TG 18:0_18:1_22:6

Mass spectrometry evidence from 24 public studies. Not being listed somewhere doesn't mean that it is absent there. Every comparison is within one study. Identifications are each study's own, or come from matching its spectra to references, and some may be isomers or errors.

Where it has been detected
basal ganglia (Mus musculus) — 2 studies
cerebellum (Mus musculus) — 2 studies
cerebral cortex (Mus musculus) — 2 studies
hippocampus (Mus musculus) — 2 studies
hypothalamus (Mus musculus) — 2 studies
medulla (Mus musculus) — 2 studies
midbrain (Mus musculus) — 2 studies
olfactory bulb (Mus musculus) — 2 studies
pons (Mus musculus) — 2 studies
thalamus (Mus musculus) — 2 studies
heart (Mus musculus) — 2 studies
blood plasma (Rattus norvegicus) — 2 studies
skeletal muscle (Danio rerio) — 1 study
whole body (Haemonchus contortus) — 1 study
bone (Homo sapiens) — 1 study
HCT116 spheroids (Homo sapiens) — 1 study
HT-29 spheroids (Homo sapiens) — 1 study
U2OS cells (Homo sapiens) — 1 study
blood plasma (Homo sapiens) — 1 study
white adipose tissue (Homo sapiens) — 1 study
brain (Mus musculus) — 1 study
brown adipose tissue (Mus musculus) — 1 study
kidney (Mus musculus) — 1 study
skeletal muscle (Mus musculus) — 1 study
small intestine (Mus musculus) — 1 study
testis (Mus musculus) — 1 study
blood serum (Mus musculus) — 1 study
lung airways (Mus musculus) — 1 study
adipose tissue (Mus musculus) — 1 study
CD8+ T cells (Mus musculus) — 1 study
pancreatic tumor cancer cells (Mus musculus) — 1 study
bone marrow-derived macrophages (Mus musculus) — 1 study
perigonadal white adipose tissue (Mus musculus) — 1 study
blood serum (Rattus norvegicus) — 1 study
hippocampus (Rattus norvegicus) — 1 study
gastrocnemius muscle (Rattus norvegicus) — 1 study
heart (Rattus norvegicus) — 1 study
kidney (Rattus norvegicus) — 1 study
lung (Rattus norvegicus) — 1 study
liver (Rattus norvegicus) — 1 study

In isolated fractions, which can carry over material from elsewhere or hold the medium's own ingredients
heart, mitochondria (Mus musculus) — 1 study
blood plasma, lipoprotein fractions (Mus musculus) — 1 study

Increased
high-fat diet vs low-fat control diet, before meal [blood plasma of rats fed a high-fat diet vs blood plasma of rats fed a low-fat control diet]: 1.6× (n=10)
LPS plus IFNγ vs untreated [bone marrow-derived macrophages from mice]: 7.5× (n=4)
cerulenin (IC50, 48 h) vs control [human HCT 116 colorectal cancer spheroids]: 1.6× (n=5)
mFOLFIRINOX for 24 h vs vehicle [human MiaPaCa-2 pancreatic cancer cells]: 5.3× (n=3)
dimerizer (8 h) vs untreated [human U2OS osteosarcoma cells expressing Dmr-PERK]: 1.9× (n=3)
dimerizer (24 h) vs untreated [human U2OS osteosarcoma cells expressing Dmr-PERK]: 3.7× (n=3)

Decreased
pansteatitis-affected vs healthy, in males [plasma of wild male Mozambique tilapia]: 2.4× (n=13)
Fads2 knockout vs wild type [brown adipose tissue of 8-10 week old male C57BL/6J mice]: 2.7× (n=3)
adipocyte-specific ATGL knockout vs control [perigonadal white adipose tissue of adult mice]: 4.2× (n=4)

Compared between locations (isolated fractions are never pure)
cerebellum vs cerebral cortex [brain regions of 92-week-old wild-type C57BL/6N mice]: 1.8× higher (n=16)